# LTA4H (Leukotriene A(4) hydrolase), Sus scrofa [F1SQR8]

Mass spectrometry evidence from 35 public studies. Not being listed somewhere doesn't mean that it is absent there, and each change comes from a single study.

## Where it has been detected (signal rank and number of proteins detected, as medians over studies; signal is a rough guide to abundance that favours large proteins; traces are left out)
kidney | rank 87 of 3300 (1 study)
pituitary gland | rank 190 of 6400 (1 study)
jejunum | rank 160 of 3500 (1 study)
airway leukocytes | rank 140 of 2400 (1 study)
lung | rank 190 of 4200 (2 studies, 150 to 230)
artery | rank 140 of 2100 (1 study)
lung lower lobe | rank 170 of 3200 (1 study)
lung upper lobe | rank 170 of 2900 (1 study)
ileum | rank 180 of 3300 (1 study)
jejunum | rank 120 of 1300 (1 study)
jejunum (Sus scrofa domesticus with Porcine epidemic diarrhea virus) | rank 140 of 1300 (1 study)
duodenum | rank 240 of 3500 (1 study)
lung | rank 240 of 2800 (2 studies, 56 to 420)
pancreas | rank 360 of 6500 (2 studies, 250 to 480)
pancreatic ductal organoids | rank 460 of 8300 (1 study)
stomach pylorus | rank 280 of 3000 (1 study)
stomach fundus | rank 300 of 2400 (1 study)
left atrium | rank 460 of 5200 (1 study)
cecum | rank 400 of 3500 (1 study)
peripheral blood mononuclear cells | rank 350 of 2800 (1 study)
right atrium | rank 490 of 5200 (1 study)
cerebral cortex | rank 520 of 4600 (1 study)
caudate nucleus | rank 570 of 5100 (1 study)
left ventricle | rank 590 of 5000 (1 study)
endometrium | rank 660 of 5100 (1 study)
breast | rank 440 of 2200 (1 study)
blood plasma | rank 300 of 1000 (1 study)
distal colon | rank 570 of 3200 (1 study)
proximal colon | rank 590 of 3500 (1 study)
right ventricle | rank 730 of 5000 (1 study)
small intestine submucosa | rank 400 of 1300 (1 study)
skeletal muscle | rank 500 of 1900 (2 studies, 410 to 590)
longissimus dorsi muscle | rank 830 of 5100 (1 study)
vocal fold | rank 500 of 1600 (1 study)
IPEC-J2 cells | rank 680 of 2000 (1 study)
IPEC-J2 cells (Sus scrofa with Salmonella enterica) | rank 690 of 2100 (1 study)
liver | rank 1000 of 3700 (2 studies, 860 to 1200)
heart left ventricle | rank 820 of 2400 (2 studies, 780 to 860)
anterior pituitary cells | rank 1400 of 6400 (1 study)
heart | rank 690 of 1400 (1 study)
granulosa cells | rank 1200 of 4300 (1 study)
heart | rank 930 of 2400 (1 study)
sperm | rank 1000 of 1800 (1 study)

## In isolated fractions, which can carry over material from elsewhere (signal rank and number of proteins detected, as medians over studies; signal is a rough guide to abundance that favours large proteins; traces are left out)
kidney, cytosol | rank 87 of 1600 (1 study)
artery, decellularized extracellular matrix | rank 160 of 2400 (1 study)
gastric parietal cells, tubulovesicles | rank 300 of 2400 (1 study)
gastric parietal cells, stimulation-associated vesicles | rank 330 of 2400 (1 study)
blood plasma, depleted of abundant proteins | rank 260 of 1100 (1 study)
liver, cytosol | rank 300 of 1300 (1 study)

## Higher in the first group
6 months vs 0 months old, large-body Lijiang pigs [longissimus dorsi muscle of large-body Lijiang pigs]: 2× (n=3)
6 months vs 0 months old, small-body Lijiang pigs [longissimus dorsi muscle of small-body Lijiang pigs]: 2.2× (n=3)

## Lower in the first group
240 days vs 60 days of age [backfat of Ningxiang barrow pigs]: 1.6× (n=3)
decellularized vs native tissue [decellularized extracellular matrix from pig vocal fold vs native vocal fold tissue of pig]: 16× (n=6)